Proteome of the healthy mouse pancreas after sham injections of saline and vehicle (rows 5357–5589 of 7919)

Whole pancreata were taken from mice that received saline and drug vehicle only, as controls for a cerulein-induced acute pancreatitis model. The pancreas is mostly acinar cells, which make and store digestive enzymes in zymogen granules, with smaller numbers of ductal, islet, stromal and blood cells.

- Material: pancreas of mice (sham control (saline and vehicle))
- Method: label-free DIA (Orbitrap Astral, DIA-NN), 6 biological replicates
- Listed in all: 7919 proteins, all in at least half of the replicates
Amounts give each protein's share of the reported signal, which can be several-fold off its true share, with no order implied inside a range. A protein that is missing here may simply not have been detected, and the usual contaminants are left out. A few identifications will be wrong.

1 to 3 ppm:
- Abhd10 – Palmitoyl-protein thioesterase ABHD10, mitochondrial
- Abhd14a – Protein ABHD14A
- Abr – Active breakpoint cluster region-related protein
- Abt1 – Activator of basal transcription 1
- Add2 – Beta-adducin
- Akr1c14 – 3-alpha-hydroxysteroid dehydrogenase type 1
- Alg6 – Dolichyl pyrophosphate Man9GlcNAc2 alpha-1,3-glucosyltransferase
- Alpl – Alkaline phosphatase, tissue-nonspecific isozyme
- Ark2n – Protein ARK2N
- Arl6 – ADP-ribosylation factor-like protein 6
- Ash2l – Set1/Ash2 histone methyltransferase complex subunit ASH2
- Atf7 – Cyclic AMP-dependent transcription factor ATF-7
- Atf7ip – Activating transcription factor 7-interacting protein 1
- Atg9a – Autophagy-related protein 9A
- Atpaf2 – ATP synthase mitochondrial F1 complex assembly factor 2
- Atraid – All-trans retinoic acid-induced differentiation factor
- Atrx – Transcriptional regulator ATRX
- B4gat1 – Beta-1,4-glucuronyltransferase 1
- Bfar – Bifunctional apoptosis regulator
- Bloc1s5 – Biogenesis of lysosome-related organelles complex 1 subunit 5
- Bltp3b – Bridge-like lipid transfer protein family member 3B
- Borcs6 – BLOC-1-related complex subunit 6
- Brd8 – Bromodomain-containing protein 8
- C1s1 – Complement C1s-1 subcomponent
- Camp – Cathelicidin antimicrobial peptide
- Caskin2 – Caskin-2
- Cdc23 – Cell division cycle protein 23 homolog
- Cenpa – Histone H3-like centromeric protein A
- Cep43 – Centrosomal protein 43
- Chmp4c – Charged multivesicular body protein 4c
- Clcn2 – Chloride channel protein 2
- Clock – Circadian locomoter output cycles protein kaput
- COA4 – Cytochrome c oxidase assembly factor 4 homolog, mitochondrial
- Colgalt1 – Procollagen galactosyltransferase 1
- Commd8 – COMM domain-containing protein 8
- Cox19 – Cytochrome c oxidase assembly protein COX19
- Crnkl1 – Crooked neck-like protein 1
- Crybg3 – Beta/gamma crystallin domain-containing protein 3
- Ctdp1 – RNA polymerase II subunit A C-terminal domain phosphatase
- Ctnnal1 – Alpha-catulin
- Custos – Protein CUSTOS
- Cyp4f17 – Cytochrome P450, family 4, subfamily f, polypeptide 17
- Cyp4v2 – Cytochrome P450 4V2
- Dars2 – Aspartate--tRNA ligase, mitochondrial
- Dcaf13 – DDB1- and CUL4-associated factor 13
- Dda1 – DET1- and DDB1-associated protein 1
- Ddx31 – ATP-dependent DNA helicase DDX31
- Ddx41 – Probable ATP-dependent RNA helicase DDX41
- Dgkd – Diacylglycerol kinase delta
- Dnaaf5 – Dynein axonemal assembly factor 5
- Dnajb9 – DnaJ homolog subfamily B member 9
- Dnajc30 – DnaJ homolog subfamily C member 30, mitochondrial
- Dock9 – Dedicator of cytokinesis protein 9
- Dpp8 – Dipeptidyl peptidase 8
- Dysf – Dysferlin
- Eef1akmt4 – EEF1A lysine methyltransferase 4
- Emilin1 – EMILIN-1
- Esam – Endothelial cell-selective adhesion molecule
- Exoc3l2 – Exocyst complex component 3-like 2
- F10 – Coagulation factor X
- F13b – Coagulation factor XIII B chain
- Fam151a – Protein FAM151A
- Fam177a1 – Protein FAM177A1
- Fam3a – Protein FAM3A
- Fam76b – Protein FAM76B
- Fhl3 – Four and a half LIM domains protein 3
- Fmo5 – Flavin-containing monooxygenase 5
- Fsaf1 – 40S small subunit processome assembly factor 1
- Gab1 – GRB2-associated-binding protein 1
- Gab2 – GRB2-associated-binding protein 2
- Gatad2a – Transcriptional repressor p66 alpha
- Ggcx – Vitamin K-dependent gamma-carboxylase
- Glipr2 – Golgi-associated plant pathogenesis-related protein 1
- Gm56451 – Predicted gene, 56451
- Gng7 – Guanine nucleotide-binding protein G(I)/G(S)/G(O) subunit gamma-7
- Gnpda2 – Glucosamine-6-phosphate deaminase 2
- Golim4 – Golgi integral membrane protein 4
- Gpat4 – Glycerol-3-phosphate acyltransferase 4
- Gtf3c1 – General transcription factor 3C polypeptide 1
- Gucy1a1 – Guanylate cyclase soluble subunit alpha-1
- Guf1 – Translation factor Guf1, mitochondrial
- Heca – Hdc homolog, cell cycle regulator
- Hectd4 – HECT domain E3 ubiquitin protein ligase 4
- Helb – DNA helicase B
- Hip1 – Huntingtin-interacting protein 1
- Igf1r – Insulin-like growth factor 1 receptor
- Inip – SOSS complex subunit C
- Inpp5d – Phosphatidylinositol 3,4,5-trisphosphate 5-phosphatase 1
- Isy1 – Pre-mRNA-splicing factor ISY1 homolog
- Itpr1 – Inositol 1,4,5-trisphosphate-gated calcium channel ITPR1
- Iws1 – Protein IWS1 homolog
- Kif13a – Kinesin-like protein KIF13A
- Lpin3 – Phosphatidate phosphatase LPIN3
- Lysmd3 – LysM and putative peptidoglycan-binding domain-containing protein 3
- Magi1 – Membrane-associated guanylate kinase, WW and PDZ domain-containing protein 1
- Mansc1 – MANSC domain-containing protein 1
- Mcm5 – DNA replication licensing factor MCM5
- Mctp2 – Multiple C2 and transmembrane domain-containing protein 2
- Med17 – Mediator of RNA polymerase II transcription subunit 17
- Med30 – Mediator of RNA polymerase II transcription subunit 30
- Metap1d – Methionine aminopeptidase 1D, mitochondrial
- Mfn2 – Mitofusin-2
- Micall1 – MICAL-like protein 1
- Mink1 – Misshapen-like kinase 1
- Mipep – Mitochondrial intermediate peptidase
- Mlf2 – Myeloid leukemia factor 2
- Mon1b – Vacuolar fusion protein MON1 homolog B
- Mpdz – Multiple PDZ domain protein
- Mplkip – M-phase-specific PLK1-interacting protein
- Mpv17l – Mpv17-like protein
- Mrc2 – C-type mannose receptor 2
- Mrpl50 – Large ribosomal subunit protein mL50
- Msr1 – Macrophage scavenger receptor types I and II
- Mthfsd – Methenyltetrahydrofolate synthase domain-containing protein
- Mtmr6 – Phosphatidylinositol-3,5-bisphosphate 3-phosphatase MTMR6
- Mtrfr – Mitochondrial translation release factor in rescue
- Mul1 – Mitochondrial ubiquitin ligase activator of NFKB 1
- Mvk – Mevalonate kinase
- Myrip – Rab effector MyRIP
- Naaa – N-acylethanolamine-hydrolyzing acid amidase
- Nadk – NAD kinase
- Ncam1 – Neural cell adhesion molecule 1
- Ndufaf6 – NADH dehydrogenase (ubiquinone) complex I, assembly factor 6
- Nfyb – Nuclear transcription factor Y subunit beta
- Nhsl1 – NHS-like protein 1
- Ninj1 – Ninjurin-1
- Noa1 – Nitric oxide-associated protein 1
- Noc3l – Nucleolar complex protein 3 homolog
- Nop53 – Ribosome biogenesis protein NOP53
- Nr2c2 – Nuclear receptor subfamily 2 group C member 2
- Nr2f6 – Nuclear receptor subfamily 2 group F member 6
- Nrm – Nurim
- Ntmt1 – N-terminal Xaa-Pro-Lys N-methyltransferase 1
- Nubp1 – Cytosolic Fe-S cluster assembly factor NUBP1
- Nxt1 – NTF2-related export protein 1
- Oxnad1 – Oxidoreductase NAD-binding domain-containing protein 1
- Pag1 – Phosphoprotein associated with glycosphingolipid-enriched microdomains 1
- Pals1 – Protein PALS1
- Parp4 – Protein mono-ADP-ribosyltransferase PARP4
- Parvb – Beta-parvin
- Pde3b – cGMP-inhibited 3',5'-cyclic phosphodiesterase 3B
- Pdrg1 – p53 and DNA damage-regulated protein 1
- Pigl – N-acetylglucosaminyl-phosphatidylinositol de-N-acetylase
- Pigp – Phosphatidylinositol N-acetylglucosaminyltransferase subunit P
- Pip4k2a – Phosphatidylinositol 5-phosphate 4-kinase type-2 alpha
- Pip4p1 – Type 1 phosphatidylinositol 4,5-bisphosphate 4-phosphatase
- Pkp4 – Plakophilin-4
- Plscr3 – Phospholipid scramblase 3
- Plxna2 – Plexin-A2
- Ppil3 – Peptidyl-prolyl cis-trans isomerase-like 3
- Ppp1r14a – Protein phosphatase 1 regulatory subunit 14A
- Prkce – Protein kinase C epsilon type
- Procr – Endothelial protein C receptor
- Prpf38a – Pre-mRNA-splicing factor 38A
- Prxl2c – Peroxiredoxin-like 2C
- Ptf1a – Pancreas transcription factor 1 subunit alpha
- Ptpn12 – Tyrosine-protein phosphatase non-receptor type 12
- Pts – 6-pyruvoyl tetrahydrobiopterin synthase
- Q8C5K5 – Uncharacterized protein CXorf38 homolog
- Rabep2 – Rab GTPase-binding effector protein 2
- Rabgap1l – Rab GTPase-activating protein 1-like
- Raf1 – RAF proto-oncogene serine/threonine-protein kinase
- Rbm5 – RNA-binding protein 5
- Rbms2 – RNA-binding motif, single-stranded-interacting protein 2
- Relch – RAB11-binding protein RELCH
- Rhoq – Rho-related GTP-binding protein RhoQ
- Ripor1 – Rho family-interacting cell polarization regulator 1
- Rph3al – Rab effector Noc2
- Rpp14 – Ribonuclease P protein subunit p14
- Rpusd4 – Pseudouridylate synthase RPUSD4, mitochondrial
- Sarg – Specifically androgen-regulated gene protein
- Sdhaf1 – Succinate dehydrogenase assembly factor 1, mitochondrial
- Sesn2 – Sestrin-2
- Siae – Sialate O-acetylesterase
- Slc29a1 – Equilibrative nucleoside transporter 1
- Slc30a2 – Proton-coupled zinc antiporter SLC30A2
- Slc30a9 – Proton-coupled zinc antiporter SLC30A9, mitochondrial
- Slc36a1 – Proton-coupled amino acid transporter 1
- Slc7a6 – Y+L amino acid transporter 2
- Slu7 – Pre-mRNA-splicing factor SLU7
- Slx9 – Ribosome biogenesis protein SLX9 homolog
- Smad1 – Mothers against decapentaplegic homolog 1
- Smim7 – Small integral membrane protein 7
- Snupn – Snurportin-1
- Sp100 – Nuclear autoantigen Sp-100
- Sparc – SPARC
- Spg7 – Mitochondrial inner membrane m-AAA protease component paraplegin
- Spock2 – Testican-2
- Spout1 – 28S rRNA (uridine-N(3))-methyltransferase
- Stard13 – StAR-related lipid transfer protein 13
- Stx2 – Syntaxin-2
- Sun2 – SUN domain-containing protein 2
- Syf2 – Pre-mRNA-splicing factor SYF2
- Syn2 – Synapsin-2
- Syp – Synaptophysin
- Tbc1d10a – TBC1 domain family member 10A
- Tbc1d10b – TBC1 domain family member 10B
- Tc2n – Tandem C2 domains nuclear protein
- Tecpr1 – Tectonin beta-propeller repeat-containing protein 1
- Tgfbrap1 – Transforming growth factor-beta receptor-associated protein 1
- Thbd – Thrombomodulin
- Thrsp – Thyroid hormone-inducible hepatic protein
- Tjp3 – Tight junction protein ZO-3
- Tmcc3 – Transmembrane and coiled-coil domain protein 3
- Tmed1 – Transmembrane emp24 domain-containing protein 1
- Tmem176b – Transmembrane protein 176B
- Tmem222 – Transmembrane protein 222
- Tmem51 – Transmembrane protein 51
- Tmem63b – Mechanosensitive cation channel TMEM63B
- Tmod1 – Tropomodulin-1
- Tmub2 – Transmembrane and ubiquitin-like domain-containing protein 2
- Tns2 – Tensin-2
- Tor2a – Torsin-2A
- Traf6 – TNF receptor-associated factor 6
- Trappc14 – Trafficking protein particle complex subunit 14
- Trim2 – Tripartite motif-containing protein 2
- Trim33 – E3 ubiquitin-protein ligase TRIM33
- Tspan15 – Tetraspanin-15
- Ttc19 – Tetratricopeptide repeat protein 19, mitochondrial
- Ttc9c – Tetratricopeptide repeat protein 9C
- Ttyh2 – Protein tweety homolog 2
- Tubgcp3 – Gamma-tubulin complex component 3
- Tut1 – Speckle targeted PIP5K1A-regulated poly(A) polymerase
- Ubr7 – Putative E3 ubiquitin-protein ligase UBR7
- Usf1 – Upstream stimulatory factor 1
- Vcf1 – VCP nuclear cofactor family member 1
- Vps39 – Vam6/Vps39-like protein
- Vrk3 – Serine/threonine-protein kinase VRK3
- Wdfy2 – WD repeat and FYVE domain-containing protein 2
- Wdr4 – tRNA (guanine-N(7)-)-methyltransferase non-catalytic subunit WDR4
- Zdhhc3 – Palmitoyltransferase ZDHHC3
- Znf326 – DBIRD complex subunit ZNF326
- Zwint – Outer kinetochore KNL1 complex subunit ZWINT